## fadE, Probable acyl-CoA dehydrogenase in Bacillus subtilis

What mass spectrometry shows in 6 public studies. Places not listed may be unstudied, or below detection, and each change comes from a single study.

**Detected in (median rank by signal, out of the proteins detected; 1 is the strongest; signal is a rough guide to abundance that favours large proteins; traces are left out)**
* cultured cells; no. 500 of 1700 (3 studies, 22 to 760)
* pellicle biofilm; no. 1100 of 2500 (1 study)

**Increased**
* 1 mM diamide for 1 h vs untreated control [cytosolic proteins of Bacillus subtilis 168 trp+ grown in Belitsky minimal medium]: quantified only in diamide (n=3)
* transition phase vs late exponential phase, wild type [Bacillus subtilis 168 cells grown in LB]: 9.7× (n=4)
* transition phase vs late exponential phase, ymcA deletion [Bacillus subtilis 168 cells grown in LB]: 4.4× (n=4)
* transition phase vs late exponential phase, (p)ppGpp0 mutant [Bacillus subtilis 168 cells grown in LB]: 2.2× (n=4)
* ymcA deletion vs wild type, late exponential phase [Bacillus subtilis 168 cells grown in LB]: 2.4× (n=4)
* 20 h vs 8 h of biofilm growth [pellicle biofilm of Bacillus subtilis NCIB 3610]: 2.1× (n=3)
* 32 h vs 8 h of biofilm growth [pellicle biofilm of Bacillus subtilis NCIB 3610]: 5.1× (n=3)

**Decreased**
* subtilin-induced IsaA production (2 h) vs non-induced [cytosolic fraction of Bacillus subtilis 168 carrying pRAG3::isaA grown in LB medium]: quantified only in non-induced (n=3)
* subtilin-induced IsaA production (2 h) vs non-induced [crude membrane fraction of Bacillus subtilis 168 carrying pRAG3::isaA grown in LB medium]: quantified only in non-induced (n=3)